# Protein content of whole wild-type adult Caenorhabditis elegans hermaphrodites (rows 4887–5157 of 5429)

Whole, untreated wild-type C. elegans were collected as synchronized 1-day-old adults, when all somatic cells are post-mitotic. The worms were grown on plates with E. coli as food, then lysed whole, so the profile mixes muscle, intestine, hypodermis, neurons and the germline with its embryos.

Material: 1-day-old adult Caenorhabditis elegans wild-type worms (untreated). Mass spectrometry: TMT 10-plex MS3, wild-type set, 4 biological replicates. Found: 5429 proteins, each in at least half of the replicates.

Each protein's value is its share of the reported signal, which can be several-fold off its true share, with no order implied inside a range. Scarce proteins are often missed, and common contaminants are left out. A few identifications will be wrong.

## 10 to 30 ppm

| gene name | accession | protein |
| --- | --- | --- |
| 3A339 | G5ED94 | 3A339 |
| acp-1 | Q23534 | Putative acid phosphatase 1 |
| acs-16 | Q9TZI7 | Fatty Acid CoA Synthetase family |
| add-2 | Q20952 | Adducin-related protein 2 |
| aho-3 | Q21221 | Alpha/beta hydrolase domain-containing protein aho-3 |
| arr-1 | P51485 | Beta-arrestin arr-1 |
| B0393.3 | Q17492 | F-box domain-containing protein |
| B0511.12 | G4RT15 | Pecanex-like protein |
| bath-42 | P34371 | BTB and MATH domain-containing protein 42 |
| bcs-1 | Q20755 | BCS1 (Mitochondrial chaperone) homolog |
| bec-1 | Q22592 | Beclin homolog |
| best-22 | A0A061AJF0 | Bestrophin homolog |
| bir-2 | G5ECJ5 | Baculoviral IAP repeat-containing protein bir-2 |
| btbd-10 | Q21747 | BTB/POZ Domain-containing protein homolog |
| C04F12.5 | Q9XVE8 | Activin_recp domain-containing protein |
| C10C5.2 | Q17896 | F-box domain-containing protein |
| C11H1.9 | Q5WRP2 | CRAL-TRIO domain-containing protein |
| C15B12.1 | Q18006 | Putative sarcosine oxidase |
| C15C6.4 | Q9XVT1 | Ribonuclease P protein subunit p29 |
| C15C7.4 | Q18010 | Activin_recp domain-containing protein |
| C16A11.2 | H2KYD0 | CCDC93 N-terminal domain-containing protein |
| C17E4.6 | Q93230 | Vacuolar protein sorting-associated protein 72 homolog |
| C17E7.12 | Q965M6 | Uncharacterized protein |
| C17H12.2 | O45086 | Mab-21 domain-containing protein |
| C25F9.11 | A5JYW3 | PH domain-containing protein |
| C27A12.9 | O01966 | GPI ethanolamine phosphate transferase 3 |
| C27B7.9 | Q7YTR9 | INSulin related |
| C34F6.10 | G5EF49 | Fibronectin type-III domain-containing protein |
| C42D4.3 | Q18572 | Domain of unknown function DB domain-containing protein |
| C46E10.1 | O44718 | Uncharacterized protein |
| C52A10.1 | Q95YC4 | Carboxylic ester hydrolase |
| C53D6.4 | Q18810 | Thioredoxin domain-containing protein |
| catp-6 | Q27533 | Probable cation-transporting ATPase catp-6 |
| cdk-11.2 | Q23357 | Cyclin-dependent kinase 11.2 |
| CELE_D1043.1 | G5EDW9 | Integrator complex subunit 7 |
| CELE_D1086.1 | O17726 | T20D4.11-like domain-containing protein |
| CELE_D1086.12 | Q5FC37 | DUF19 domain-containing protein |
| CELE_D2005.4 | Q93410 | TPR_REGION domain-containing protein |
| CELE_E04F6.15 | Q95QN9 | DeHydrogenases, Short chain |
| CELE_F10C2.5 | P90830 | alpha-1,2-Mannosidase |
| CELE_F10D2.10 | O16919 | Hydrolase_4 domain-containing protein |
| CELE_F11E6.7 | Q9XVR0 | CID domain-containing protein |
| CELE_F13G3.6 | Q19421 | Glycosyltransferase 2-like domain-containing protein |
| CELE_F13H8.5 | Q19429 | Domain of unknown function DB domain-containing protein |
| CELE_F16B12.6 | Q93520 | AAA domain-containing protein |
| CELE_F17H10.1 | G5ECN2 | GPI inositol-deacylase |
| CELE_F18A11.2 | O01324 | CRAL-TRIO domain-containing protein |
| CELE_F19B10.10 | O02075 | RING-type domain-containing protein |
| CELE_F22E5.9 | O16705 | Transmembrane protein |
| CELE_F25E5.1 | O76657 | BTB domain-containing protein |
| CELE_F29B9.1 | Q9GYH9 | Protein-lysine N-methyltransferase CELE_F29B9.1 |
| CELE_F29C6.1 | G5ECA2 | TCTP domain-containing protein |
| CELE_F31D5.1 | Q19933 | UNC93-like protein MFSD11 |
| CELE_F38E9.1 | Q20177 | PLCXc domain-containing protein |
| CELE_F48E8.4 | Q09396 | MRH domain-containing protein |
| CELE_F52H2.7 | O17398 | C2 domain-containing protein |
| CELE_F53F4.13 | Q20724 | Minor capsid protein |
| CELE_F55F3.2 | Q8MQ23 | Carboxylic ester hydrolase |
| CELE_F57C12.2 | Q20940 | RING-type domain-containing protein |
| CELE_F58G1.2 | B7WNA2 | C2H2-type domain-containing protein |
| CELE_F59A2.5 | Q21019 | L antigen family member 3 |
| CELE_H06A10.1 | Q9XTR0 | DM13 domain-containing protein |
| CELE_H43I07.3 | Q8WSL9 | dolichyl-phosphate beta-glucosyltransferase |
| CELE_K04F10.7 | O44772 | Protein FAM76A |
| CELE_K09C4.10 | Q21380 | SPK domain-containing protein |
| CELE_K11D12.13 | Q4R127 | BPTI/Kunitz inhibitor domain-containing protein |
| CELE_R07B7.6 | Q21796 | Nucleotid_trans domain-containing protein |
| CELE_R10D12.13 | Q9U385 | CCD97-like C-terminal domain-containing protein |
| CELE_R10E9.2 | Q21910 | Major sperm protein |
| CELE_T01G1.2 | O45723 | Transmembrane protein |
| CELE_T05B9.1 | Q22215 | Nuclear receptor domain-containing protein |
| CELE_T05E7.3 | O01858 | WASH complex subunit strumpellin |
| CELE_T06F4.1 | Q95ZP6 | Uncharacterized protein |
| CELE_T09B4.2 | O02163 | Torsin-1B |
| CELE_T09F3.2 | G5EEG6 | Carrier protein (C2) |
| CELE_T23B5.4 | E5QCJ3 | Prokaryotic-type class I peptide chain release factors domain-containing protein |
| CELE_T25G12.6 | Q22783 | VWFA domain-containing protein |
| CELE_T26A5.6 | Q22794 | UDENN domain-containing protein |
| CELE_T26A8.1 | Q22806 | Permeability-Determining Transcription Factor |
| CELE_T28D6.4 | O18152 | ANK_REP_REGION domain-containing protein |
| CELE_W01B6.2 | Q23103 | non-specific serine/threonine protein kinase |
| CELE_W04B5.5 | Q9UA62 | non-specific serine/threonine protein kinase |
| CELE_W08G11.3 | Q2XMY3 | Trichohyalin |
| CELE_W10D9.6 | C0Z1Y2 | Mediator of RNA polymerase II transcription subunit 21 |
| CELE_Y108G3AL.2 | Q95Y35 | Pre-mRNA-splicing factor 38 |
| CELE_Y11D7A.7 | Q9XWR5 | Uncharacterized protein |
| CELE_Y32B12B.2 | Q9XX35 | F-box domain-containing protein |
| CELE_Y32H12A.8 | Q9N533 | WDR59/RTC1-like RING zinc finger domain-containing protein |
| CELE_Y38F2AR.3 | I2HAE1 | Complex I assembly factor TIMMDC1, mitochondrial |
| CELE_Y41C4A.32 | A0A1D3PDA8 | Beta'-coat protein |
| CELE_Y43F4B.9 | G5EBG2 | methylated diphthine methylhydrolase |
| CELE_Y46G5A.14 | Q9U2F4 | Uncharacterized protein |
| CELE_Y46G5A.18 | Q9U2F1 | R3H-associated N-terminal domain-containing protein |
| CELE_Y46H3D.1 | Q966B2 | Secreted protein |
| CELE_Y48E1C.1 | G5EC81 | Centromere protein S |
| CELE_Y53C10A.6 | Q9XW51 | Uncharacterized protein |
| CELE_Y53F4B.23 | Q9NA97 | Neuropeptide-Like Protein |
| CELE_Y53F4B.9 | Q9NAC1 | AAA+ ATPase domain-containing protein |
| CELE_Y69A2AR.1 | H2L0R8 | Uncharacterized protein |
| CELE_Y69H2.3 | A8WI97 | Follistatin-like domain-containing protein |
| CELE_Y71F9B.9 | C0VXV5 | 3-hydroxyacyl-CoA dehydrogenase |
| CELE_Y71H2AM.2 | Q9BL29 | Phosphatidylinositol-4,5-bisphosphate 4-phosphatase |
| CELE_Y71H2AM.20 | Q9BL35 | Serine/threonine-protein phosphatase 2A activator |
| CELE_Y79H2A.2 | Q9U1R9 | MARVEL domain-containing protein |
| CELE_Y82E9BR.22 | Q7KWZ2 | ATP synthase subunit epsilon |
| CELE_ZK287.7 | Q23459 | RNA_ligase domain-containing protein |
| CELE_ZK669.2 | Q23569 | Gamma-interferon-inducible lysosomal thiol reductase |
| CELE_ZK909.3 | O18307 | Guanosine-3',5'-bis(diphosphate) 3'-pyrophosphohydrolase MESH1 |
| clec-150 | O44871 | C-type LECtin |
| clec-87 | Q9XVS3 | C-type lectin domain-containing protein 87 |
| clec-91 | Q94417 | C-type lectin domain-containing protein 91 |
| col-129 | Q21556 | COLlagen |
| col-160 | Q20921 | COLlagen |
| comp-1 | O01765 | Sperm COMPetition |
| cpx-1 | Q9GUM7 | Putative complexin-1 |
| crld-1 | Q19267 | Protein disulfide isomerase crld-1 |
| csk-1 | G5ECJ6 | Tyrosine-protein kinase csk-1 |
| ctf-18 | Q21350 | Chromosome Transmission Fidelity factor homolog |
| ctsa-2 | O76725 | Carboxypeptidase |
| cup-5 | Q8T666 | CUP-5L |
| cyk-7 | P34325 | Cytokinesis defective protein 7 |
| cyp-14a5 | Q27531 | CYtochrome P450 family |
| cyp-33c5 | O16671 | CYtochrome P450 family |
| daf-2 | Q968Y9 | Insulin-like receptor |
| dcar-1 | G5EDI0 | DihydroCaffeic Acid Receptor |
| ddp-1 | Q9N408 | Mitochondrial import inner membrane translocase subunit Tim8 |
| dnj-10 | Q8TA83 | DnaJ homolog dnj-10 |
| dpy-21 | Q9GRZ3 | Lysine-specific demethylase 9 |
| dur-1 | Q95ZV0 | Dauer Up-Regulated |
| ech-8 | O17761 | Enoyl-CoA Hydratase |
| EEED8.3 | Q09294 | Uncharacterized protein EEED8.3 |
| egg-2 | Q21629 | LDL receptor repeat-containing protein egg-2 |
| epc-1 | G5EC14 | Enhancer of PolyComb-like |
| era-1 | O45146 | Embryonic mRna (mRNA) Anterior |
| F08B12.4 | Q19191 | Uncharacterized protein F08B12.4 |
| F37A4.2 | P41880 | Uncharacterized protein F37A4.2 |
| F43C1.5 | Q09394 | Uncharacterized protein F43C1.5 |
| fat-7 | G5EGH6 | Delta(9)-fatty-acid desaturase fat-7 |
| fbxa-157 | O17578 | F-box A protein |
| fecl-1 | G5EBW5 | FErroChelatase-Like |
| fntb-1 | Q19752 | FarNesylTransferase, Beta subunit |
| frm-7 | Q9XXK4 | FERM domain (Protein4.1-ezrin-radixin-moesin) family |
| fut-3 | G5EFP5 | Alpha-(1,3)-fucosyltransferase fut-3 |
| fzr-1 | Q09649 | FiZzy Related family |
| gana-1 | Q21801 | GAlactosidase/N-Acetylgalactosaminidase |
| gcn-2 | D0Z5N4 | Eukaryotic translation initiation factor 2-alpha kinase gcn-2 |
| gld-4 | G5EFL0 | Poly(A) RNA polymerase gld-4 |
| gly-4 | Q8I136 | Polypeptide N-acetylgalactosaminyltransferase 4 |
| haf-7 | Q9U275 | HAlF transporter (PGP related) |
| hcp-3 | P34470 | Histone H3-like centromeric protein hcp-3 |
| him-14 | Q23405 | MutS protein homolog him-14 |
| hlh-30 | H2KZZ2 | Helix-loop-helix protein 30 |
| hrdl-1 | P90859 | E3 ubiquitin-protein ligase hrd-like protein 1 |
| icp-1 | G5EE37 | InCenP homolog |
| ifa-3 | Q21065 | Intermediate filament protein ifa-3 |
| imp-1 | Q564X0 | IntraMembrane Protease (IMPAS) family |
| ipla-6 | Q8MXR3 | Intracelllar PhosphoLipase A family |
| irg-5 | O02357 | Infection Response protein |
| kbp-2 | Q8MNT1 | KNL (Kinetochore null) Binding Protein |
| kbp-4 | Q9N2X3 | KNL (Kinetochore null) Binding Protein |
| klo-2 | Q9TZA0 | KLOtho (Mammalian aging-associated protein) homolog |
| lex-1 | P54816 | Tat-binding homolog 7 |
| lgc-26 | Q9N4R6 | Ligand-Gated ion Channel |
| lgc-32 | Q22588 | Ligand-Gated ion Channel |
| lin-7 | A5PEX5 | Protein lin-7 homolog |
| lsl-1 | O02273 | C2H2-type domain-containing protein |
| lsy-27 | O45526 | Zinc finger protein lsy-27 |
| magu-4 | Q20398 | MAGUK family |
| math-4 | Q2V074 | MATH (Meprin-associated Traf homology) domain containing |
| mdt-21 | Q6BER6 | Mediator of RNA polymerase II transcription subunit 21 |
| mei-2 | O44740 | Meiotic spindle formation protein 2 |
| mes-6 | Q9GYS1 | Polycomb protein mes-6 |
| micu-1 | Q95PZ2 | Calcium uptake protein 1 homolog, mitochondrial |
| mlt-9 | Q9U3K3 | MAM domain-containing protein |
| mrt-1 | Q8T3E0 | MoRTal germline |
| mtcu-2 | Q20680 | Protein MTO1 homolog, mitochondrial |
| mvb-12 | Q17687 | MVB (Yeast MultiVesicular Body sorting factor) related |
| nhx-4 | G5EDU2 | Sodium/hydrogen exchanger |
| nhx-5 | G5ECW8 | Sodium/hydrogen exchanger |
| nra-1 | Q9XUB9 | Nicotinic receptor-associated protein 1 |
| nxt-1 | Q9U757 | NTF2-related export protein |
| orai-1 | Q09232 | Protein orai |
| orc-2 | Q21037 | Origin recognition complex subunit 2 |
| otub-4 | O44438 | OTUBain deubiquitylating protease homolog |
| parp-1 | Q9N4H4 | Poly [ADP-ribose] polymerase 1 |
| pde-1 | O18696 | Probable 3',5'-cyclic phosphodiesterase pde-1 |
| pgp-5 | Q17645 | p-GlycoProtein related |
| pigv-1 | O02164 | GPI mannosyltransferase pigv-1 |
| pkc-3 | Q19266 | Protein kinase C-like 3 |
| pole-2 | Q19196 | Probable DNA polymerase epsilon subunit 2 |
| ptp-2 | G5EC24 | Tyrosine-protein phosphatase non-receptor type ptp-2 |
| ptr-6 | Q09938 | PaTched Related family |
| pxn-2 | G5EG78 | Peroxidasin homolog pxn-2 |
| R06F6.12 | Q6BEV5 | Uncharacterized protein R06F6.12 |
| rcq-5 | Q19046 | ReCQ DNA helicase family |
| rec-8 | Q9XUB3 | Meiotic recombination protein rec-8 |
| sax-3 | G5EBF1 | Protein sax-3 |
| scl-2 | Q20603 | SCP-Like extracellular protein |
| sek-4 | Q58AU8 | SAPK/ERK kinase |
| sel-12 | P52166 | Presenilin sel-12 |
| skpt-1 | Q09397 | SKP2 (S phase Kinase associated Protein Two) homolog |
| skr-12 | G5EGD5 | Skp1-related protein |
| skr-17 | G5EGN7 | Skp1-related protein |
| smg-4 | Q8WQF3 | Suppressor with Morphological effect on Genitalia |
| snf-1 | O44752 | Sodium: Neurotransmitter symporter Family |
| snpc-4 | P91868 | snRNA-activating protein complex subunit 4 homolog |
| sos-1 | Q9N5D3 | Son of sevenless homolog |
| spe-39 | Q23288 | Spermatogenesis-defective protein 39 |
| spp-8 | Q18279 | SaPosin-like Protein family |
| srdf-3 | Q17428 | Polyprenal reductase |
| sup-35 | Q9XWK6 | SUPpressor |
| syd-9 | A0A5E4M3Q4 | Zinc finger protein syd-9 |
| T01G9.2 | P34692 | PHAF1 protein T01G9.2 |
| T16H12.3 | P34566 | Uncharacterized protein T16H12.3 |
| tag-241 | G5EGR4 | Girdin |
| tag-261 | Q5F4U5 | Sjogren's Syndrome Nuclear Autoantigen |
| tag-304 | Q9UAU3 | CTLH domain-containing protein |
| tag-77 | X5LX76 | FYVE, RhoGEF and PH domain-containing protein tag-77 |
| tbc-17 | Q9U2D8 | TBC (Tre-2/Bub2/Cdc16) domain family |
| tbce-1 | Q20068 | TuBulin folding Cofactor E homolog |
| tdpt-1 | Q9XWG3 | 5'-tyrosyl-DNA phosphodiesterase |
| ten-1 | H1ZUX0 | TENeurin |
| tftc-3 | Q95PV7 | Transcription Factor ThreeC subunit (GTF3C homolog) |
| tin-9.2 | Q9Y0V2 | Mitochondrial import inner membrane translocase subunit Tim10B |
| tipn-1 | Q9TXI0 | Protein TIPIN homolog |
| tofu-2 | Q19614 | Schlafen-like protein 2 |
| ttr-36 | Q45EK1 | TransThyretin-Related family domain |
| tufm-2 | G5EDF5 | Mitochondrial elongation factor Tu homologue |
| twk-8 | Q23297 | TWiK family of potassium channels |
| ubc-9 | Q95017 | SUMO-conjugating enzyme UBC9 |
| ugt-13 | Q9TXZ6 | UDP-GlucuronosylTransferase |
| ugt-39 | H2KZP8 | UDP-GlucuronosylTransferase |
| ugt-9 | O01617 | UDP-GlucuronosylTransferase |
| unc-69 | A7LPF8 | Short coiled-coil protein homolog |
| vhp-1 | Q10038 | Tyrosine-protein phosphatase vhp-1 |
| vps-54 | Q22639 | Vacuolar protein sorting-associated protein 54 |
| ZK353.9 | Q95ZI6 | PITH domain-containing protein ZK353.9 |
| ZK632.12 | P34657 | Uncharacterized protein ZK632.12 |
| ZK637.12 | P34658 | Uncharacterized protein ZK637.12 |

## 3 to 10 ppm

| gene | accession | protein |
| --- | --- | --- |
| agt-1 | Q9U1Y0 | AlkylGuanine DNA alkylTransferase |
| B0238.9 | O16485 | Headcase N-terminal domain-containing protein |
| B0303.4 | P34256 | Uncharacterized protein B0303.4 |
| C05C8.1 | O16314 | ATP synthase subunit s, mitochondrial |
| C06G3.6 | Q17746 | ZZ-type domain-containing protein |
| cab-1 | Q93249 | Protein cab-1 |
| CELE_F19F10.11 | H2KZD6 | HAT C-terminal dimerisation domain-containing protein |
| CELE_F29B9.8 | Q9GYI7 | Serpentine Receptor, class T |
| CELE_F55H12.5 | Q8I4I0 | Tyrosine-protein phosphatase domain-containing protein |
| CELE_K02F6.3 | O16633 | Domain of unknown function WSN domain-containing protein |
| CELE_R07B7.8 | Q21799 | Lipase_GDSL domain-containing protein |
| CELE_T22B3.3 | Q22660 | Major sperm protein |
| CELE_W09G3.6 | Q95Q36 | HPS5-like beta-propeller domain-containing protein |
| CELE_Y39A3CL.1 | Q9N412 | Minor tail protein |
| CELE_Y39H10A.6 | Q965W8 | CTLH domain-containing protein |
| cfim-1 | Q93716 | Cleavage Factor IM (CFIm) homolog |
| clec-218 | Q4W528 | C-type LECtin |
| gpa-12 | Q19572 | Guanine nucleotide-binding protein alpha-12 subunit |
| meg-4 | Q9TZK8 | J domain-containing protein |
| metl-5 | Q18511 | rRNA N(6)-adenosine-methyltransferase metl-5 |
| mig-10 | P34400 | Abnormal cell migration protein 10 |
| mmab-1 | Q18218 | MethylMalonic Aciduria type B homolog |
| nmat-2 | P91851 | Nicotinamide/nicotinic acid mononucleotide adenylyltransferase 2 |
| par-3 | Q17353 | Partitioning defective protein 3 |
| psf-2 | O62193 | Probable DNA replication complex GINS protein PSF2 |
| ptr-21 | Q9N2Z6 | PaTched Related family |
| reps-1 | Q8MYM6 | REPS (RalBP1-associated Eps domain-containing protein) homolog |
| rnf-113 | O17917 | Probable E3 ubiquitin-protein ligase rnf113 |
| rpb-3 | Q93338 | RNA Polymerase II (B) subunit |
| suds-3 | Q564Z8 | DUF2040 domain-containing protein |
| unc-49 | G5ECD3 | Ionotropic GABA receptor subunit UNC-49B.3 |
| yif-1 | Q2PJ77 | YIP1-Interacting Factor homolog |